Title: Atos homolog protein A (ATOSA) in Homo sapiens

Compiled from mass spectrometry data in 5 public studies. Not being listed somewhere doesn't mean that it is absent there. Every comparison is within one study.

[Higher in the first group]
* human induced pluripotent stem cells 201B7 vs human dermal fibroblasts HDF1388 in culture | iPSC 201B7 vs parental dermal fibroblasts | quantified only in iPSC (n=3)
* human MCF7 breast cancer cells | long-term estrogen-deprived (LTED) vs parental, both serum-starved and unstimulated | quantified only in LTED 0 min (n=3)
* human MCF7 breast cancer cells | long-term estrogen-deprived (LTED) cells in their own estrogen-free medium vs parental cells in normal medium | quantified only in LTED (n=3)
* human OPM2 multiple myeloma cells | 100 nM carfilzomib (4 h) vs DMSO | 2.3-fold (n=3)
* human OPM2 multiple myeloma cells | 3 nM carfilzomib (16 h) vs DMSO | 3.2-fold (n=3)

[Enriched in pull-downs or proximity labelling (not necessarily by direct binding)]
* BioID proximity-labelled proteins from human T-REx HEK293 cells | Env BioID vs negative control | 10-fold (n=4)
* BioID proximity-labelled proteins from human T-REx HEK293 cells | NS2A BioID vs negative control | 8.3-fold (n=3)

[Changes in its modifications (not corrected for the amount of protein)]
* S215 phosphorylation (Q32MH5): human cardiac myocytes (HCM) in culture | 10% serum (10 min) vs untreated | 11-fold lower (n=4)